Title: Endothelial lipase (LIPG), Homo sapiens

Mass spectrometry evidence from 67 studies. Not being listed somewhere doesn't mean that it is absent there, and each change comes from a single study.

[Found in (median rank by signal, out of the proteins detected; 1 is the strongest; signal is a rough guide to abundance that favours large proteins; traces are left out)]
  retinal pigment epithelium — rank 700 of 7100 (1 study)
  semen — rank 360 of 1300 (2 studies, 140 to 580)
  sperm — rank 980 of 4500 (4 studies, 540 to 2300)
  thyroid — rank 900 of 1900 (1 study)
  iPSC-derived retinal pigment epithelium — rank 2000 of 7600 (1 study)
  cardiac organoids — rank 1500 of 3700 (1 study)
  urothelial cells (Homo sapiens with BK polyomavirus) — rank 2400 of 7500 (1 study)
  urothelial cells — rank 2400 of 7500 (1 study)
  colorectal cancer organoids — rank 2800 of 6400 (1 study)
  liver spheroids — rank 2700 of 5900 (1 study)
  iPSC-derived astrocytes — rank 2800 of 6100 (2 studies, 2000 to 3500)
  microglia — rank 3300 of 7200 (1 study)
  telencephalic organoids — rank 3000 of 5900 (1 study)
  cortical organoids — rank 3100 of 5500 (2 studies, 2900 to 3300)
  intestinal epithelial cell monolayers — rank 3200 of 5500 (1 study)
  N/TERT-1 keratinocytes — rank 3600 of 6900 (1 study)
  SU.86.86 cells — rank 4000 of 7900 (1 study)
  iPSC-derived cardioids — rank 3100 of 4600 (1 study)
  organotypic epidermis — rank 3800 of 6700 (1 study)
  cerebral organoids — rank 4300 of 7700 (2 studies, 3900 to 4700)
  cardiac endothelial cells — rank 4600 of 8400 (1 study)
  NCI-H660 cells — rank 4900 of 9500 (1 study)
  blood outgrowth endothelial cells — rank 4700 of 8300 (1 study)
  lung endothelial cells — rank 4800 of 8500 (1 study)
  enteroids — rank 4200 of 6300 (1 study)
  GP2d cells — rank 4400 of 6700 (1 study)
  colon organoids — rank 4700 of 7500 (1 study)
  iPSC-derived endothelial cells — rank 4500 of 6700 (1 study)
  aortic endothelial cells — rank 5200 of 8600 (1 study)
  lentoid bodies — rank 5300 of 8700 (1 study)
  liver endothelial cells — rank 5300 of 8400 (1 study)

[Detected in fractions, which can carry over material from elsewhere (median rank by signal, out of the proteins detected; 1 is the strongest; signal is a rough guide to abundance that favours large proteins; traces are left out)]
  seminal plasma, extracellular vesicles — rank 120 of 720 (1 study)
  cardiac progenitor cells, extracellular vesicles — rank 140 of 960 (2 studies, 78 to 190)
  keratinocytes, culture medium — rank 260 of 1600 (1 study)
  iPSC-derived astrocytes, culture medium — rank 400 of 3100 (1 study)
  PANC-1 cells, extracellular vesicles — rank 420 of 2500 (1 study)
  colorectal cancer organoids, culture medium — rank 530 of 3700 (1 study)
  AGS cells, extracellular vesicles (Homo sapiens with Helicobacter pylori) — rank 400 of 1600 (1 study)
  KM12L4a cells, culture medium — rank 570 of 2700 (1 study)
  AGS cells, extracellular vesicles — rank 420 of 1400 (1 study)
  kidney organoids, extracellular matrix — rank 940 of 3500 (1 study)

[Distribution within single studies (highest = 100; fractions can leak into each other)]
  HCC1187 cells 100, HCC1954 cells 25, HCC70 cells 18, HCC1937 cells 15, down to LCC2 cells 10
  CAL-51 cells 100, SUM149PT cells 38, HCC1143 cells 31, BT-20 cells 25, down to MCF7 cells 11
  SU.86.86 cells 100, COR-L24 cells 9
  NCI-H1975 cells culture medium 100, NCI-H1437 cells culture medium 21
  fractions of MDA-MB-231 cells: small extracellular vesicles 100, motile vesicles 11, blebbisomes 11

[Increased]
  LPS (24 h) vs untreated — differentiated polarized monolayers of human ARPE-19 cells — 1.4x (n=3)
  50 µM morphine (24 h) vs untreated — primary human brain microvascular endothelial cells grown in culture — 1.7x (n=3)
  alpha variant SARS-CoV-2 (7 days) vs not infected — human Calu-3 lung adenocarcinoma cells — 1.5x (n=3)
  cortical organoids (IDMA medium) vs undifferentiated iPSCs — 10-week cortical organoids differentiated from human induced pluripotent stem cells vs human induced pluripotent stem cells (UCLiOO017-A-1 line) — quantified only in IDMA organoid (n=3)
  LIN28B siRNA vs non-targeting control siRNA — human Daoy medulloblastoma cells — 1.7x (n=3)
  RSL3 vs vehicle (DMSO) — human HT-1080 fibrosarcoma cells — 2.4x (n=3)
  10 mM FAC vs untreated — human Huh7 hepatoma cells — 2x (n=4)
  10 mM FAC with copper vs untreated — human Huh7 hepatoma cells — 2.1x (n=4)
  Ngn2-induced neurons (18 days) vs hiPSCs — human hiPSC-derived Ngn2-induced neurons vs human hiPSCs — 16x (n=2)
  day 1 vs day 0 of neuronal differentiation — H9 human embryonic stem cells differentiating into induced neurons by NGN2 induction — 3.6x (n=2)
  day 2 vs day 0 of neuronal differentiation — H9 human embryonic stem cells differentiating into induced neurons by NGN2 induction — 2.2x (n=2)
  day 4 vs day 0 of neuronal differentiation — H9 human embryonic stem cells differentiating into induced neurons by NGN2 induction — 2.1x (n=2)
  day 6 vs day 0 of neuronal differentiation — H9 human embryonic stem cells differentiating into induced neurons by NGN2 induction — 2.5x (n=2); this study has 3 more such comparisons
  iPSC-derived endothelial cells (day 21) vs undifferentiated iPSCs — human iPSC-derived endothelial cells vs human induced pluripotent stem cells — quantified only in iEC (n=3)
  day 17 of differentiation vs day 0 — human induced pluripotent stem cells differentiated into keratinocytes in culture — quantified only in Day 17 (n=5)
  day 28 of neuronal differentiation vs undifferentiated iPSCs — human KOLF2.1J iPSCs differentiated into neurons in culture — 3.1x (n=5)
  day 4 of differentiation vs day 0 iPSCs — human Ff-I01 iPSCs differentiated into hepatocyte-like cells in 2D culture — 4x (n=2)
  day 7 of differentiation vs day 0 iPSCs — human Ff-I01 iPSCs differentiated into hepatocyte-like cells in 2D culture — 3.7x (n=3)
  day 9 of differentiation vs day 0 iPSCs — human Ff-I01 iPSCs differentiated into hepatocyte-like cells in 2D culture — 4.1x (n=3)
  day 11 of differentiation vs day 0 iPSCs — human Ff-I01 iPSCs differentiated into hepatocyte-like cells in 2D culture — 4x (n=3); this study has 3 more such comparisons
  TGF-β for 48 h (samples labelled tgfb_1ug) vs untreated — primary human kidney proximal tubular epithelial cells (hTECs) expanded in culture — 1.5x (n=3)
  TGF-β for 48 h (samples labelled tgfb_2ug) vs untreated — primary human kidney proximal tubular epithelial cells (hTECs) expanded in culture — 1.4x (n=3)
  TGF-β1 vs untreated — conditioned medium of human LX-2 hepatic stellate cell line — 1.9x (n=4)
  day 3 vs day 0 of neuronal induction, 2D culture — human ReNcell neural stem cells differentiated into neurons — 1.6x (n=2)
  day 8 vs day 0 of neuronal induction, 2D culture — human ReNcell neural stem cells differentiated into neurons — 2.1x (n=2)
  day 18 vs day 0 of neuronal induction, 2D culture — human ReNcell neural stem cells differentiated into neurons — 2x (n=2)
  day 3 vs day 0 of neuronal induction, 3D culture — human ReNcell neural stem cells differentiated into neurons — 2.8x (n=2); this study has 2 more such comparisons
  10 µM TBBPS vs DMSO (8 days) — in vitro differentiated human SGBS adipocytes — 5.2x (n=4)
  10 µM TCBPS vs DMSO (8 days) — in vitro differentiated human SGBS adipocytes — 3.3x (n=4)
  day 60 vs day 40 — intact dorsal forebrain-enriched telencephalic organoids grown from human H9 embryonic stem cells — 2x (n=3)

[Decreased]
  DZNep vs vehicle, SARS-CoV-2 infected — primary normal human bronchial epithelial cells (NHBE) grown in culture — 1.6x (n=6)
  3D bioreactor vs 2D plate culture, exomeres — conditioned medium of human DiFi colorectal cancer cells — quantified only in Exomere 2D (n=3)
  TNFα and IL-1β stimulation (14 days) vs unstimulated — small extracellular vesicles from the supernatant of human iPSC-derived astrocytes — 2.1x (n=5)
  day 60 vs day 5 of maturation, cTnC D65A mutant — human iPSC-derived cardiomyocytes — quantified only in D65A day 5 (n=3)
  passage 0 vs day 17 of differentiation — human induced pluripotent stem cells differentiated into keratinocytes in culture — quantified only in Day 17 (n=5)
  1000 nM PTN vs untreated — human iPSC-derived microglia-like cells — 2x (n=4)
  palbociclib (7 days) vs DMSO — serum-free culture medium of human MDA-MB-231 breast cancer cells — 1.6x (n=3)
  vvDD-IL15 vaccinia virus infection vs mock — human PANC-1 pancreatic carcinoma cells — 1.8x (n=4)
  vvDD-IL2 vaccinia virus infection vs mock — human PANC-1 pancreatic carcinoma cells — 1.8x (n=4)
  RMC-7977 (24 h) vs DMSO — human PANC-1 pancreatic cancer cells — 1.8x (n=3)
  RMC-7977 (168 h) vs DMSO — human PANC-1 pancreatic cancer cells — 1.8x (n=3)
  12 h after enzymatic dissociation vs undissociated monolayer — human induced pluripotent stem cell-derived retinal pigment epithelium monolayers — 3.6x (n=3)
  48 h after enzymatic dissociation vs undissociated monolayer — human induced pluripotent stem cell-derived retinal pigment epithelium monolayers — 3x (n=3)

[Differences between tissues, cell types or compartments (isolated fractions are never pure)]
  P1 subpopulation vs unfractionated bulk sEVs — Homo sapiens cardiac progenitor cells extracellular vesicles — 3.1x lower (n=4)
  P1 vs P2 subpopulation — small extracellular vesicles from human cardiac progenitor cell cultures, SEC-separated — 2.3x lower (n=4)
  supermeres vs extracellular vesicle pellet, 2D culture — conditioned medium of human DiFi colorectal cancer cells — 12x lower (n=3)
  MoVes vs small EVs — extracellular vesicles from human MDA-MB-231 breast cancer cells — 8.9x lower (n=3)